Methyltransferase domain-containing protein (PP_3777) in Pseudomonas putida

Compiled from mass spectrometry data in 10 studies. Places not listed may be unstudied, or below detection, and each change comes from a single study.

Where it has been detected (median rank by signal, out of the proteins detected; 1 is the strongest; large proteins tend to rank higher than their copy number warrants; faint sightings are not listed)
- cultured cells | no. 300 of 2000 (9 studies, middle half 190 to 370)

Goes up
- Pseudomonas putida KT2440 cells in early exponential growth | 30 mM NaF vs no NaF in PP_3125 deletion | 2.6x (n=3)
- Pseudomonas putida KT2440 cells in early exponential growth | 0.2 mM NaF vs no NaF in crcB deletion | 2.2x (n=3)
- Pseudomonas putida KT2440 cells | 0.5 uM PQQ vs DMSO, start-phase culture | 3.3x (n=4)
- Pseudomonas putida KT2440 cells | 50 uM PQQ vs DMSO, start-phase culture | 5x (n=4)

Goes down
- engineered Pseudomonas putida KT2440 strain grown in M9 minimal medium | L-malate added to D-alanine vs D-alanine alone | 45x (n=3)
- Pseudomonas putida KT2440 wild-type strain cultures | acetate vs glucose as carbon source | 9.4x (n=3)
- cells of engineered Pseudomonas putida KT2440 strains | evolved strain LSM1 vs parental strain JE3692, both in glucose minimal medium | 9.9x (n=4)
- cells of engineered Pseudomonas putida KT2440 strains | evolved strain LSM1 vs parental strain JE3692, both in high sugar mixture medium | quantified only in Parental sugar mix (n=4)
- Pseudomonas putida KT2440 engineered strain 2595 | 24 h vs 8 h in deepwell plates | 76x (n=3)
- Pseudomonas putida KT2440 engineered strain 2595 | 48 h vs 8 h in deepwell plates | quantified only in deepwell 8 h (n=3)
- Pseudomonas putida KT2440 engineered strain 2595 | 24 h vs 8 h in tubes | 12x (n=3)
- rhamnolipid-producing Pseudomonas putida JAG1 (KT2440 derivative) cells grown in M9 mineral medium | acetate vs glucose as sole carbon source | 9.9x (n=5)
- genome-reduced Pseudomonas putida KT2440 SEM1.4 cells grown on acetate minimal medium | acetate-evolved clone vs parental strain, both grown in 100 mM acetate | quantified only in Parental (n=4)
- genome-reduced Pseudomonas putida KT2440 SEM1.4 cells grown on acetate minimal medium | gacA E197K and fabB L77P double mutant vs parental strain, both grown in 100 mM acetate | quantified only in Parental (n=4)